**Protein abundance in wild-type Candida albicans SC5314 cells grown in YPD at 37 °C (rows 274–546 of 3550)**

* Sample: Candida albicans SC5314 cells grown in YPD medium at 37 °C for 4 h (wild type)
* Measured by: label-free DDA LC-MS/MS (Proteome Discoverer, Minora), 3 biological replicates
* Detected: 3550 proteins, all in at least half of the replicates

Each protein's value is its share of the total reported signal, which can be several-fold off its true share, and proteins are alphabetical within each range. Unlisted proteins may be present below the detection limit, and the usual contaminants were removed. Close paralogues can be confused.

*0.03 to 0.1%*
{"gene": "AAT2", "accession": "Q59N40", "description": "Aspartate aminotransferase"}
{"gene": "ABP1", "accession": "Q5AFA8", "description": "Abp1p"}
{"gene": "ACP11", "accession": "Q5AHH7", "description": "Acyl carrier protein"}
{"gene": "ADE1", "accession": "A0A1D8PRQ1", "description": "SAICAR synthetase"}
{"gene": "ADE12", "accession": "P0CH96", "description": "Adenylosuccinate synthetase"}
{"gene": "ADE6", "accession": "Q59MZ5", "description": "Formylglycinamide ribonucleotide amidotransferase"}
{"gene": "AHP11", "accession": "Q5AF44", "description": "Thioredoxin peroxidase"}
{"gene": "AIP1", "accession": "A0A1D8PSI3", "description": "WD_REPEATS_REGION domain-containing protein"}
{"gene": "AMS1", "accession": "Q5AF38", "description": "Alpha-mannosidase"}
{"gene": "APE3", "accession": "A0A1D8PI95", "description": "Peptide hydrolase"}
{"gene": "ARC1", "accession": "A0A1D8PSC8", "description": "Arc1p"}
{"gene": "ARO1", "accession": "Q5AME2", "description": "Pentafunctional AROM polypeptide"}
{"gene": "ARO2", "accession": "A0A1D8PTK1", "description": "Chorismate synthase"}
{"gene": "ARO3", "accession": "A0A1D8PGI8", "description": "Phospho-2-dehydro-3-deoxyheptonate aldolase"}
{"gene": "ATP14", "accession": "A0A1D8PHL7", "description": "F1F0 ATP synthase subunit h"}
{"gene": "ATP4", "accession": "Q59ZE0", "description": "ATP synthase subunit 4"}
{"gene": "ATP5", "accession": "Q5A7P7", "description": "ATP synthase subunit 5, mitochondrial"}
{"gene": "ATP7", "accession": "Q59PV8", "description": "ATP synthase subunit d, mitochondrial"}
{"gene": "BFR1", "accession": "Q5AMT7", "description": "Bfr1p"}
{"gene": "CAALFM_C104360CA", "accession": "A0A1D8PD97", "description": "ATPase inhibitor, mitochondrial"}
{"gene": "CAALFM_C114090WA", "accession": "A0A1D8PFU8", "description": "10 kDa heat shock protein, mitochondrial"}
{"gene": "CAALFM_C603130WA", "accession": "A0A1D8PQ38", "description": "Uncharacterized protein"}
{"gene": "CAALFM_CR08480CA", "accession": "A0A1D8PTR4", "description": "Small ribosomal subunit protein uS14"}
{"gene": "CAALFM_CR10140WA", "accession": "A0A1D8PU51", "description": "NADH-ubiquinone oxidoreductase 78 kDa subunit, mitochondrial"}
{"gene": "CaJ7_0162", "accession": "A0A1D8PQW1", "description": "Proteasome core particle subunit alpha 7"}
{"gene": "CaJ7_0438", "accession": "A0A1D8PRF3", "description": "Uncharacterized protein"}
{"gene": "CaJ7_0445", "accession": "A0A1D8PRG7", "description": "B30.2/SPRY domain-containing protein"}
{"gene": "CaJ7_0477", "accession": "A0A1D8PRJ6", "description": "Translation initiation factor eIF2 subunit beta"}
{"gene": "CaJ7_0487", "accession": "A0A1D8PRJ1", "description": "PALP domain-containing protein"}
{"gene": "CaO19.11721", "accession": "A0A1D8PNE5", "description": "Phosphatidyl synthase"}
{"gene": "CaO19.12103", "accession": "Q5AML3", "description": "Oxidoreductase"}
{"gene": "CaO19.1946", "accession": "Q5A1Q0", "description": "Glucose-6-phosphate 1-epimerase"}
{"gene": "CaO19.2304", "accession": "Q59WJ7", "description": "Protein GVP36"}
{"gene": "CaO19.2850", "accession": "A0A1D8PSB8", "description": "Uncharacterized protein"}
{"gene": "CaO19.3053", "accession": "A0A1D8PD11", "description": "Uncharacterized protein"}
{"gene": "CaO19.3341", "accession": "A0A1D8PCI5", "description": "Arginyl-tRNA synthetase"}
{"gene": "CaO19.3887", "accession": "Q59V65", "description": "Uncharacterized protein"}
{"gene": "CaO19.4193", "accession": "A0A1D8PPG2", "description": "ADF-H domain-containing protein"}
{"gene": "CaO19.4656", "accession": "A0A1D8PL88", "description": "Uncharacterized protein"}
{"gene": "CaO19.5054", "accession": "A0A1D8PE45", "description": "Nicotinate-nucleotide pyrophosphorylase [carboxylating]"}
{"gene": "CaO19.5627", "accession": "A0A1D8PQ55", "description": "K Homology domain-containing protein"}
{"gene": "CaO19.5801", "accession": "Q5A0L0", "description": "Ribonucleotide-diphosphate reductase subunit"}
{"gene": "CaO19.6724", "accession": "A0A1D8PKV4", "description": "Fumarate hydratase"}
{"gene": "CaO19.7297", "accession": "A0A1D8PTV7", "description": "Putative cystathionine beta-lyase"}
{"gene": "CaO19.875", "accession": "A0A1D8PGU5", "description": "Uncharacterized protein"}
{"gene": "CaO19.9405", "accession": "Q59MU3", "description": "Phenylpyruvate decarboxylase"}
{"gene": "CaO19.9729", "accession": "Q5A2T2", "description": "ATP-binding cassette family ATPase"}
{"gene": "CAR1", "accession": "A0A1D8PP00", "description": "Arginase"}
{"gene": "CBF5", "accession": "O43101", "description": "H/ACA ribonucleoprotein complex subunit CBF5"}
{"gene": "CCT2", "accession": "Q59YC4", "description": "CCT-beta"}
{"gene": "CCT8", "accession": "Q5AB74", "description": "CCT-theta"}
{"gene": "CDC37", "accession": "Q8X1E6", "description": "Hsp90 co-chaperone Cdc37"}
{"gene": "CDR1", "accession": "Q5ANA3", "description": "Pleiotropic ABC efflux transporter of multiple drugs CDR1"}
{"gene": "CIA1", "accession": "Q5AG86", "description": "Probable cytosolic iron-sulfur protein assembly protein 1"}
{"gene": "COX13", "accession": "Q5ALV9", "description": "Cytochrome c oxidase subunit"}
{"gene": "COX2", "accession": "Q9B8D8", "description": "Cytochrome c oxidase subunit 2"}
{"gene": "COX4", "accession": "Q5ALV5", "description": "Cytochrome c oxidase subunit IV"}
{"gene": "CPR6", "accession": "Q5ACI8", "description": "Peptidyl-prolyl cis-trans isomerase D"}
{"gene": "CYP1", "accession": "P22011", "description": "Peptidyl-prolyl cis-trans isomerase"}
{"gene": "EBP1", "accession": "A0A1D8PPK1", "description": "Probable NADPH dehydrogenase"}
{"gene": "EGD1", "accession": "Q59TU0", "description": "Nascent polypeptide-associated complex subunit beta"}
{"gene": "ELF1", "accession": "A0A1D8PTY4", "description": "Elf1p"}
{"gene": "ERG13", "accession": "A0A1D8PTW6", "description": "Hydroxymethylglutaryl-CoA synthase"}
{"gene": "ETR2", "accession": "Q59TU5", "description": ""}
{"gene": "ETT1", "accession": "Q5A0J9", "description": "Enhancer of translation termination 1"}
{"gene": "FAH1", "accession": "A0A1D8PFV6", "description": "FAA_hydrolase domain-containing protein"}
{"gene": "FBP1", "accession": "A0A1D8PKW2", "description": "Fructose-bisphosphatase"}
{"gene": "FET34", "accession": "A0A1D8PPC9", "description": "Ferroxidase"}
{"gene": "FRS1", "accession": "A0A1D8PS16", "description": "Phenylalanyl-tRNA synthetase beta subunit"}
{"gene": "FRS2", "accession": "A0A1D8PCT4", "description": "Phenylalanine--tRNA ligase"}
{"gene": "FZD3", "accession": "A0A1D8PSE7", "description": ""}
{"gene": "GCN1", "accession": "A0A1D8PIR2", "description": "Gcn1p"}
{"gene": "GCV2", "accession": "A0A1D8PE97", "description": "Glycine cleavage system P protein"}
{"gene": "GDH1", "accession": "A0A1D8PMH8", "description": "Glutamate dehydrogenase"}
{"gene": "GGA2", "accession": "A0A1D8PCX6", "description": "Phosphatidylinositol 4-phosphate-binding protein"}
{"gene": "GLC7", "accession": "Q59N42", "description": "Serine/threonine-protein phosphatase"}
{"gene": "GLT1", "accession": "A0A1D8PDU9", "description": "Glutamate synthase (NADH)"}
{"gene": "GLY1", "accession": "Q59NC4", "description": "low-specificity L-threonine aldolase"}
{"gene": "GPT1", "accession": "A0A1D8PJN6", "description": ""}
{"gene": "GRP2", "accession": "P83775", "description": "Putative NADPH-dependent methylglyoxal reductase GRP2"}
{"gene": "GRS1", "accession": "Q5A2A5", "description": "Diadenosine tetraphosphate synthetase"}
{"gene": "GSC1", "accession": "A0A1D8PCT0", "description": "1,3-beta-D-glucan-UDP glucosyltransferase"}
{"gene": "GSH2", "accession": "Q5A359", "description": "Glutathione synthetase"}
{"gene": "GUA1", "accession": "Q5APF2", "description": "GMP synthase [glutamine-hydrolyzing]"}
{"gene": "GVP36", "accession": "Q5A473", "description": "Gvp36p"}
{"gene": "HCR1", "accession": "Q5ACM9", "description": "Eukaryotic translation initiation factor 3 subunit J"}
{"gene": "HET1", "accession": "A0A1D8PPA5", "description": "Het1p"}
{"gene": "HGT6", "accession": "Q5AD47", "description": "Hexose transporter"}
{"gene": "HMO1", "accession": "Q59PR9", "description": "Transcriptional regulator HMO1"}
{"gene": "HOM6", "accession": "Q5AIA2", "description": "Homoserine dehydrogenase"}
{"gene": "HPT1", "accession": "A0A1D8PGN7", "description": "Hypoxanthine phosphoribosyltransferase"}
{"gene": "HSP78", "accession": "Q96UX5", "description": "Heat shock protein 78, mitochondrial"}
{"gene": "IDP1", "accession": "A0A1D8PHH7", "description": "Isocitrate dehydrogenase"}
{"gene": "ILV2", "accession": "A0A1D8PJF9", "description": "Acetolactate synthase"}
{"gene": "ILV6", "accession": "A0A1D8PLB7", "description": "Acetohydroxy-acid synthase small subunit"}
{"gene": "INO1", "accession": "P42800", "description": "Inositol-3-phosphate synthase"}
{"gene": "KGD1", "accession": "A0A1D8PJ26", "description": "Oxoglutarate dehydrogenase (succinyl-transferring)"}
{"gene": "KRI1", "accession": "A0A1D8PJF3", "description": "Kri1_C domain-containing protein"}
{"gene": "LAP41", "accession": "A0A1D8PJE0", "description": "Metalloaminopeptidase"}
{"gene": "LEU42", "accession": "A0A1D8PIF8", "description": "2-isopropylmalate synthase"}
{"gene": "LIA1", "accession": "Q59Z14", "description": "Deoxyhypusine hydroxylase"}
{"gene": "LYS12", "accession": "Q5A9D9", "description": "Homoisocitrate dehydrogenase"}
{"gene": "LYS211", "accession": "Q59TC4", "description": "Homocitrate synthase"}
{"gene": "LYS212", "accession": "Q59VG1", "description": "Homocitrate synthase"}
{"gene": "LYS9", "accession": "A0A1D8PKJ4", "description": "Saccharopine dehydrogenase (NADP+, L-glutamate-forming)"}
{"gene": "MAK5", "accession": "Q59ZH9", "description": "ATP-dependent RNA helicase MAK5"}
{"gene": "MBF1", "accession": "Q5A940", "description": "Multiprotein-bridging factor 1"}
{"gene": "MCR1", "accession": "Q59M70", "description": "NADH-cytochrome b5 reductase 2"}
{"gene": "MDG1", "accession": "A0A1D8PFV7", "description": "Mdg1p"}
{"gene": "MET10", "accession": "A0A1D8PIF6", "description": "Sulfite reductase subunit alpha"}
{"gene": "MET3", "accession": "Q9Y872", "description": "Sulfate adenylyltransferase"}
{"gene": "MEU1", "accession": "Q59ST1", "description": "S-methyl-5'-thioadenosine phosphorylase"}
{"gene": "MIS1", "accession": "A0A1D8PRL4", "description": "Formyltetrahydrofolate synthetase"}
{"gene": "MLC1", "accession": "A0A1D8PSE1", "description": "Mlc1p"}
{"gene": "MLP1", "accession": "A0A1D8PL86", "description": "Mlp1p"}
{"gene": "MNT1", "accession": "Q00310", "description": "Glycolipid 2-alpha-mannosyltransferase 1"}
{"gene": "MPP10", "accession": "A0A1D8PFZ9", "description": "U3 small nucleolar ribonucleoprotein protein MPP10"}
{"gene": "MRPL3", "accession": "Q5A798", "description": "Mitochondrial 54S ribosomal protein YmL3"}
{"gene": "MVD", "accession": "A0A1D8PC43", "description": "Diphosphomevalonate decarboxylase"}
{"gene": "NOP1", "accession": "Q5A0V9", "description": "Histone-glutamine methyltransferase"}
{"gene": "NSR1", "accession": "Q5AB84", "description": "Uncharacterized protein"}
{"gene": "NTF2", "accession": "A0A1D8PES3", "description": "Ran GTPase-binding protein"}
{"gene": "NUC2", "accession": "Q5AH07", "description": "Nuc2p"}
{"gene": "NUP192", "accession": "A0A1D8PRM4", "description": "Uncharacterized protein"}
{"gene": "OFR1", "accession": "Q5A784", "description": "Ofr1p"}
{"gene": "PAA11", "accession": "A0A1D8PFY0", "description": "Polyamine acetyltransferase"}
{"gene": "PDB1", "accession": "Q5A5V6", "description": "Pyruvate dehydrogenase E1 component subunit beta"}
{"gene": "PHB11", "accession": "Q59SS4", "description": "Prohibitin"}
{"gene": "PHR2", "accession": "O13318", "description": "pH-responsive protein 2"}
{"gene": "PMP47", "accession": "Q5ANI2", "description": "Mitochondrial thiamine pyrophosphate carrier 1"}
{"gene": "PRE4", "accession": "A0A1D8PNC8", "description": "Proteasome subunit beta"}
{"gene": "PRE8", "accession": "A0A1D8PTY6", "description": "Proteasome core particle subunit alpha 2"}
{"gene": "PUP2", "accession": "Q59PZ1", "description": "Proteasome core particle subunit alpha 5"}
{"gene": "PYC2", "accession": "A0A1D8PLY4", "description": "Pyruvate carboxylase"}
{"gene": "RCC1", "accession": "A0A1D8PR80", "description": "Ran guanyl-nucleotide exchange factor"}
{"gene": "RIB4", "accession": "A0A1D8PDK6", "description": "6,7-dimethyl-8-ribityllumazine synthase"}
{"gene": "RNR1", "accession": "Q5A0N3", "description": "Ribonucleoside-diphosphate reductase"}
{"gene": "RNR22", "accession": "A0A1D8PI17", "description": "Rnr22p"}
{"gene": "RNT1", "accession": "A0A1D8PRQ2", "description": "Uncharacterized protein"}
{"gene": "RPA49", "accession": "Q5AD50", "description": "DNA-directed RNA polymerase I subunit"}
{"gene": "RPG1A", "accession": "Q59PL9", "description": "Eukaryotic translation initiation factor 3 subunit A"}
{"gene": "RPL22B", "accession": "A0A1D8PM41", "description": "Large ribosomal subunit protein eL22"}
{"gene": "RPL33A", "accession": "A0A1D8PHH4", "description": "Large ribosomal subunit protein eL33"}
{"gene": "RPN1", "accession": "A0A1D8PFL7", "description": "26S proteasome regulatory subunit RPN1"}
{"gene": "RPN3", "accession": "A0A1D8PD15", "description": "Proteasome regulatory particle lid subunit"}
{"gene": "RPN8", "accession": "A0A1D8PNA8", "description": "Proteasome regulatory particle lid subunit"}
{"gene": "RPS15", "accession": "A0A1D8PK22", "description": "Small ribosomal subunit protein uS19"}
{"gene": "RPS27", "accession": "A0A1D8PTI7", "description": "Small ribosomal subunit protein eS27"}
{"gene": "RPS6A", "accession": "A0A1D8PL99", "description": "Small ribosomal subunit protein eS6"}
{"gene": "RPT2", "accession": "A0A1D8PIV7", "description": "Proteasome regulatory particle base subunit"}
{"gene": "RPT6", "accession": "A0A1D8PI93", "description": "Proteasome regulatory particle base subunit"}
{"gene": "RRP5", "accession": "A0A1D8PGR5", "description": "Uncharacterized protein"}
{"gene": "SAC6", "accession": "A0A1D8PPY8", "description": "Fimbrin"}
{"gene": "SAM4", "accession": "A0A1D8PEB0", "description": "S-adenosylmethionine-homocysteine S-methyltransferase"}
{"gene": "SAR1", "accession": "Q59S78", "description": "Small COPII coat GTPase SAR1"}
{"gene": "SEC24", "accession": "Q5AQ76", "description": "Protein transport protein SEC24"}
{"gene": "SEC27", "accession": "A0A1D8PPV5", "description": "Coatomer subunit beta'"}
{"gene": "SER1", "accession": "Q59P52", "description": "Phosphoserine aminotransferase"}
{"gene": "SES1", "accession": "Q9HGT6", "description": "Serine--tRNA ligase, cytoplasmic"}
{"gene": "SFA1", "accession": "A0A1D8PU61", "description": "S-(hydroxymethyl)glutathione dehydrogenase"}
{"gene": "SGT2", "accession": "Q5A0I8", "description": "Sgt2p"}
{"gene": "SIS1", "accession": "Q59V92", "description": "Type II HSP40 co-chaperone"}
{"gene": "SNU13", "accession": "Q5ANL6", "description": "13 kDa ribonucleoprotein-associated protein"}
{"gene": "SUI2", "accession": "Q5AAU7", "description": "Translation initiation factor eIF2 subunit alpha"}
{"gene": "TCP1", "accession": "Q59QB7", "description": "CCT-alpha"}
{"gene": "TFP1", "accession": "Q5AJB1", "description": "V-type proton ATPase catalytic subunit A"}
{"gene": "THO1", "accession": "A0A1D8PIF1", "description": "SAP domain-containing protein"}
{"gene": "THR4", "accession": "A0A1D8PNG9", "description": "Threonine synthase"}
{"gene": "THS1", "accession": "A0A1D8PMV9", "description": "Threonyl-tRNA synthetase"}
{"gene": "TIF5", "accession": "A0A1D8PNF5", "description": "Translation initiation factor eIF5"}
{"gene": "TOM40", "accession": "Q5AH14", "description": "Translocase of outer membrane 40 kDa subunit"}
{"gene": "TOM71", "accession": "Q59LZ5", "description": "Protein channel"}
{"gene": "TPS1", "accession": "Q92410", "description": "Alpha,alpha-trehalose-phosphate synthase [UDP-forming]"}
{"gene": "TRP5", "accession": "A0A1D8PMH6", "description": "Tryptophan synthase"}
{"gene": "TUB1", "accession": "A0A1D8PTV4", "description": "Tubulin alpha chain"}
{"gene": "TUB2", "accession": "A0A1D8PC97", "description": "Tubulin beta chain"}
{"gene": "TYS1", "accession": "Q5AFB3", "description": "Tyrosine--tRNA ligase"}
{"gene": "URA5", "accession": "A0A1D8PS11", "description": "Orotate phosphoribosyltransferase"}
{"gene": "URA7", "accession": "Q5AK79", "description": "CTP synthase"}
{"gene": "URA9", "accession": "Q874I4", "description": "Dihydroorotate dehydrogenase (quinone), mitochondrial"}
{"gene": "VMA13", "accession": "A0A1D8PSX0", "description": "V-type proton ATPase subunit H"}
{"gene": "VMA2", "accession": "Q59PT0", "description": "V-type proton ATPase subunit B"}
{"gene": "WBP1", "accession": "A0A1D8PF22", "description": "Dolichyl-diphosphooligosaccharide--protein glycosyltransferase subunit WBP1"}
{"gene": "XKS2", "accession": "A0A1D8PMB3", "description": "Xylulokinase"}
{"gene": "YSH1", "accession": "Q59P50", "description": "Endoribonuclease YSH1"}
{"gene": "ZUO1", "accession": "Q5AF98", "description": "Zuotin"}
{"gene": "ZWF1", "accession": "A0A1D8PEG2", "description": "Glucose-6-phosphate 1-dehydrogenase"}

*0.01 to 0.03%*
{"gene": "ACT2", "protein_id": "Q5A5V8", "protein": "Uncharacterized protein"}
{"gene": "ADH2", "protein_id": "O94038", "protein": "Alcohol dehydrogenase 2"}
{"gene": "AHA1", "protein_id": "A0A1D8PU72", "protein": "Aha1p"}
{"gene": "ALI1", "protein_id": "A0A1D8PJ73", "protein": "NADH dehydrogenase [ubiquinone] iron-sulfur protein 3, mitochondrial"}
{"gene": "ALO1", "protein_id": "O93852", "protein": "D-arabinono-1,4-lactone oxidase"}
{"gene": "BAT1", "protein_id": "A0A1D8PKB9", "protein": "Branched-chain-amino-acid aminotransferase"}
{"gene": "BUD7", "protein_id": "Q59N76", "protein": "Exomer complex subunit"}
{"gene": "CAALFM_C702510WA", "protein_id": "A0A1D8PR50", "protein": "U6 snRNA-associated Sm-like protein LSm4"}
{"gene": "CaJ7_0069", "protein_id": "A0A1D8PQM9", "protein": "Glutaminyl-tRNA synthetase"}
{"gene": "CaJ7_0193", "protein_id": "Q5AGY4", "protein": "Uncharacterized protein"}
{"gene": "CaJ7_0212", "protein_id": "A0A1D8PQZ0", "protein": "Coronin"}
{"gene": "CaO19.11971", "protein_id": "Q59TD5", "protein": "NADH dehydrogenase [ubiquinone] flavoprotein 1, mitochondrial"}
{"gene": "CaO19.12547", "protein_id": "Q5A782", "protein": "Eukaryotic translation initiation factor 5B"}
{"gene": "CaO19.12971", "protein_id": "A0A1D8PPX6", "protein": "Gfo/Idh/MocA-like oxidoreductase N-terminal domain-containing protein"}
{"gene": "CaO19.1549", "protein_id": "A0A1D8PGJ9", "protein": "Uncharacterized protein"}
{"gene": "CaO19.1697", "protein_id": "A0A1D8PJ76", "protein": "Zinc finger CCCH domain-containing protein 15"}
{"gene": "CaO19.2257", "protein_id": "A0A1D8PHU4", "protein": "DUF1682 family protein"}
{"gene": "CaO19.3003", "protein_id": "A0A1D8PCX0", "protein": "Uncharacterized protein"}
{"gene": "CaO19.3475", "protein_id": "A0A1D8PPV6", "protein": "Uncharacterized protein"}
{"gene": "CaO19.3694", "protein_id": "A0A1D8PCR0", "protein": "PH-like domain-containing protein"}
{"gene": "CaO19.4517", "protein_id": "Q59TB4", "protein": "PCI domain-containing protein"}
{"gene": "CaO19.6160", "protein_id": "A0A1D8PJ10", "protein": "Eisosome protein 1"}
{"gene": "CaO19.6739", "protein_id": "Q5ADV2", "protein": "Phosphoribomutase"}
{"gene": "CaO19.7214", "protein_id": "A0A1D8PFV8", "protein": "17-beta-hydroxysteroid dehydrogenase-like protein"}
{"gene": "CaO19.7263", "protein_id": "A0A1D8PFY5", "protein": "Putative Xaa-Pro dipeptidase"}
{"gene": "CaO19.7322", "protein_id": "A0A1D8PTY0", "protein": "Protein PBDC1 homolog"}
{"gene": "CCT4", "protein_id": "A0A1D8PLN3", "protein": "T-complex protein 1 subunit delta"}
{"gene": "CCT6", "protein_id": "A0A1D8PMN9", "protein": "Chaperonin-containing T-complex subunit"}
{"gene": "CDC47", "protein_id": "A0A1D8PIE7", "protein": "DNA replication licensing factor MCM7"}
{"gene": "CDC54", "protein_id": "A0A1D8PFE6", "protein": "DNA helicase"}
{"gene": "CLU1", "protein_id": "Q59MA9", "protein": "Clustered mitochondria protein homolog"}
{"gene": "COP1", "protein_id": "A0A1D8PJB0", "protein": "Coatomer subunit alpha"}
{"gene": "COX5", "protein_id": "Q5APK5", "protein": "Cytochrome c oxidase subunit Va"}
{"gene": "CPY1", "protein_id": "A0A1D8PRC2", "protein": "Carboxypeptidase"}
{"gene": "CTA24", "protein_id": "A0A1D8PP87", "protein": "Cta24p"}
{"gene": "CYT1", "protein_id": "A0A1D8PHA3", "protein": "Cytochrome b-c1 complex catalytic subunit, mitochondrial"}
{"gene": "DED1", "protein_id": "Q5A4E2", "protein": "ATP-dependent RNA helicase DED1"}
{"gene": "DUT1", "protein_id": "P0CY19", "protein": "Deoxyuridine 5'-triphosphate nucleotidohydrolase"}
{"gene": "ERG11", "protein_id": "P10613", "protein": "Lanosterol 14-alpha demethylase"}
{"gene": "ERG5", "protein_id": "G1UB11", "protein": "C-22 sterol desaturase ERG5"}
{"gene": "FES1", "protein_id": "Q59NN8", "protein": "Hsp70 nucleotide exchange factor FES1"}
{"gene": "FMA1", "protein_id": "A0A1D8PDA4", "protein": "Fma1p"}
{"gene": "GDH2", "protein_id": "A0A1D8PI00", "protein": "NAD-specific glutamate dehydrogenase"}
{"gene": "GFA1", "protein_id": "P53704", "protein": "Glutamine--fructose-6-phosphate aminotransferase [isomerizing]"}
{"gene": "HIS4", "protein_id": "A0A1D8PKY7", "protein": "Histidine biosynthesis trifunctional protein"}
{"gene": "KAE1", "protein_id": "Q5A6A4", "protein": "tRNA N6-adenosine threonylcarbamoyltransferase"}
{"gene": "LYS1", "protein_id": "P43065", "protein": "Saccharopine dehydrogenase [NAD(+), L-lysine-forming]"}
{"gene": "LYS2", "protein_id": "A0A1D8PCV7", "protein": "Alpha-aminoadipate reductase"}
{"gene": "MEF1", "protein_id": "Q5AL45", "protein": "Elongation factor G, mitochondrial"}
{"gene": "MET14", "protein_id": "Q5A500", "protein": "Adenylyl-sulfate kinase"}
{"gene": "MRPL12", "protein_id": "Q59Z25", "protein": "Mitochondrial nucleoid protein"}
{"gene": "MTS1", "protein_id": "Q5APD4", "protein": "Sphingolipid C9-methyltransferase"}
{"gene": "MYO2", "protein_id": "Q5AKW2", "protein": "Myosin 2"}
{"gene": "NHP6", "protein_id": "Q9UVL1", "protein": "Non-histone chromosomal protein 6"}
{"gene": "NIF3", "protein_id": "A0A1D8PMG0", "protein": "Nif3p"}
{"gene": "NMD5", "protein_id": "Q59SI4", "protein": "Nmd5p"}
{"gene": "NMT1", "protein_id": "P30418", "protein": "Glycylpeptide N-tetradecanoyltransferase"}
{"gene": "NOT5", "protein_id": "A0A1D8PE87", "protein": "CCR4-NOT core subunit"}
{"gene": "PFY1", "protein_id": "Q5A786", "protein": "Profilin"}
{"gene": "PHO88", "protein_id": "A0A1D8PTX9", "protein": "Pho88p"}
{"gene": "PMU1", "protein_id": "Q5ADN2", "protein": "Putative phosphomutase"}
{"gene": "PRE3", "protein_id": "A0A1D8PK85", "protein": "Proteasome endopeptidase complex"}
{"gene": "PRO2", "protein_id": "Q5ADR2", "protein": "Glutamate-5-semialdehyde dehydrogenase"}
{"gene": "PSE1", "protein_id": "A0A1D8PEA9", "protein": "TOG domain-containing protein"}
{"gene": "PUT2", "protein_id": "Q5AK46", "protein": "Multifunctional fusion protein"}
{"gene": "QCR7", "protein_id": "Q5ABS1", "protein": "Cytochrome b-c1 complex subunit 7, mitochondrial"}
{"gene": "RBK1", "protein_id": "A0A1D8PFI3", "protein": "Ribokinase"}
{"gene": "RHR2", "protein_id": "Q5A7M9", "protein": "Glycerol-1-phosphatase"}
{"gene": "RLI1", "protein_id": "Q5AI20", "protein": "Fe-S cluster-binding ribosome biosynthesis protein"}
{"gene": "RNA1", "protein_id": "A0A1D8PJD7", "protein": "GTPase-activating protein"}
{"gene": "RSC8", "protein_id": "A0A1D8PFW3", "protein": "Uncharacterized protein"}
{"gene": "RSM18", "protein_id": "Q59KY7", "protein": "Mitochondrial 37S ribosomal protein RSM18"}
{"gene": "RVB1", "protein_id": "Q5A0W7", "protein": "RuvB-like helicase 1"}
{"gene": "SAP9", "protein_id": "Q59SU1", "protein": "Secreted aspartic protease 9"}
{"gene": "SEC13", "protein_id": "Q5AEF2", "protein": "Protein transport protein SEC13"}
{"gene": "SIN3", "protein_id": "A0A1D8PCC3", "protein": "Transcriptional regulator"}
{"gene": "SLA2", "protein_id": "A0A1D8PRF5", "protein": "Sla2p"}
{"gene": "TIF3", "protein_id": "A0A1D8PPQ1", "protein": "Tif3p"}
{"gene": "TIF45", "protein_id": "Q9P975", "protein": "Eukaryotic translation initiation factor 4E"}
{"gene": "TIF6", "protein_id": "Q59L13", "protein": "Eukaryotic translation initiation factor 6"}
{"gene": "TRP2", "protein_id": "A0A1D8PS03", "protein": "Anthranilate synthase"}
{"gene": "TTR11", "protein_id": "Q5ABB1", "protein": "Dithiol glutaredoxin"}
{"gene": "TYR1", "protein_id": "Q5AMP2", "protein": "Prephenate dehydrogenase"}
{"gene": "UGP1", "protein_id": "Q59KI0", "protein": "UTP--glucose-1-phosphate uridylyltransferase"}
{"gene": "URA4", "protein_id": "Q5A1L8", "protein": "Dihydroorotase"}
{"gene": "ZPR1", "protein_id": "Q5A934", "protein": "Zinc finger-containing protein"}